Title: Glucosaminyl-phosphatidylinositol-acyltransferase PIGW (Pigw) in Mus musculus [Q8C398]

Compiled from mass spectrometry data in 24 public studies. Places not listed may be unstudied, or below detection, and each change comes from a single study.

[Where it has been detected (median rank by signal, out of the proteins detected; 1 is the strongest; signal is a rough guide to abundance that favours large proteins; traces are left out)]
- round spermatids: rank 2900 of 7000 (1 study)
- spermatocytes: rank 3700 of 7000 (1 study)
- liver: rank 3800 of 6800 (3 studies, 2100 to 5800)
- splenic red pulp macrophages: rank 4100 of 6400 (1 study)
- gonadal adipose tissue: rank 4200 of 6400 (1 study)
- pancreatic islets: rank 5100 of 8500 (2 studies, 4700 to 5500)
- skeletal muscle: rank 4900 of 7500 (2 studies, 4000 to 5800)
- NIH-3T3 cells: rank 4700 of 6800 (1 study)
- hepatoma cells: rank 5500 of 8600 (1 study)
- colon: rank 5600 of 8800 (1 study)
- IMG microglial cells: rank 5600 of 8300 (1 study)
- subcutaneous adipose tissue: rank 5700 of 8700 (1 study)

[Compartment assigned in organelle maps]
- mitochondrion (UniProt gives endoplasmic reticulum): liver

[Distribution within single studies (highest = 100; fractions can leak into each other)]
- fractions of 4T1 cells: motile vesicles 100, blebbisomes 78, 2800 g pellet 68, large extracellular vesicles 21

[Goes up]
- Compound 27 Elovl1 inhibitor (7 days) vs vehicle — membrane fraction of bone marrow cells from INR leukemic mice co-cultured with bone marrow endothelial cells — 2.3x (n=3)
- CD3/CD28 activation for 24 h vs non-stimulated, empty vector — primary CD4+ T cells from mice transduced with an empty vector — 1.6x (n=4)
- CYLD-deficient vs wild-type, day 3 of reprogramming — mouse embryonic fibroblasts and early iPSC colonies during reprogramming with Yamanaka factors — 1.6x (n=3)
- CYLD-deficient vs wild-type, day 4 of reprogramming — mouse embryonic fibroblasts and early iPSC colonies during reprogramming with Yamanaka factors — 1.7x (n=3)
- differentiated enterocyte-like state (Wnt inhibition with IWP-2) vs crypt-like state (Wnt stimulation with CHIR99021) — mini-gut organoids grown from mouse Lgr5+ intestinal stem cells in Matrigel — 4.8x (n=3)
- differentiated (Wnt inhibition, IWP-2) vs crypt-like (Wnt stimulation, CHIR99021) — mini-gut organoids grown in Matrigel from mouse Lgr5+ intestinal stem cells — 4.8x (n=3)
- 4 weeks vs 1 week of age — kidney of C57BL/6J mice — 1.9x (n=10)
- Cideb ASO vs control ASO, both on CDAHFD — liver of mice fed a choline-deficient, L-amino acid-defined, high-fat diet — 2.1x (n=6)
- Lrrc58 knockdown vs scramble shRNA — liver of adult male C57BL/6J mice — 1.3x (n=7)
- HCC recurrence vs no recurrence — distant normal liver tissue of mice with hepatocellular carcinoma — 1.9x (n=7)
- zygotene vs leptotene spermatocytes — sorted male germ cells from mouse testis — 2.1x (n=3)

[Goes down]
- cold (5 °C) vs thermoneutral (30 °C), 3 weeks — subcutaneous white adipose tissue of male C57BL/6J mice — 2.2x (n=5)

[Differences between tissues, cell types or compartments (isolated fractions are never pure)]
- MoVes vs large EVs — extracellular vesicles from mouse 4T1 breast cancer cells — 3.8x higher (n=3)

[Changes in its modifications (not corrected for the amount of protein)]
- S425 phosphorylation (Q8C398): human ULK1 re-expression vs vector control, both starved in HBSS — ULK1/ULK2 double knockout mouse embryonic fibroblasts — 8.1x higher (n=5)